## secY, Protein translocase subunit SecY in Streptomyces coelicolor

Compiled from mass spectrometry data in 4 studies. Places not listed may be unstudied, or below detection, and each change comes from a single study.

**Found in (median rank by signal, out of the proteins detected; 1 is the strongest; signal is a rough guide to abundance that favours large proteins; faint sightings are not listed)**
- cultured cells — no. 1100 of 1900 (4 studies, 600 to 1200)

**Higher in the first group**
- Streptomyces coelicolor colonies grown on SFM agar; strain 2H1I vs wild type: 1.5× (n=3)

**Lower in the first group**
- mycelium of Streptomyces coelicolor M1152 from batch fermentations; 65 h vs 33 h after inoculation (after vs before phosphate depletion): 1.7× (n=3)